Title: putA (Bifunctional protein PutA), Pseudomonas putida

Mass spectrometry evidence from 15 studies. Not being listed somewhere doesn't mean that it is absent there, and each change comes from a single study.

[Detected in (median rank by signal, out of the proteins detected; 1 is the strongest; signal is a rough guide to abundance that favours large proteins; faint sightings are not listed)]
- cultured cells: #410 of 2000 (14 studies, middle half 360 to 560)

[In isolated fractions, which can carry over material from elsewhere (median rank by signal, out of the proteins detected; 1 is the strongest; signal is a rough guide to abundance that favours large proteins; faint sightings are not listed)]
- cultured cells, membranes: #220 of 2400 (1 study)

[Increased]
- isoprenol vs no isoprenol, in Pseudomonas putida KT2440 strain HGL0496 cultured in M9 glucose medium: 1.7x (n=3)
- acetate vs glucose as carbon source, in Pseudomonas putida KT2440 wild-type strain cultures: 3.5x (n=3)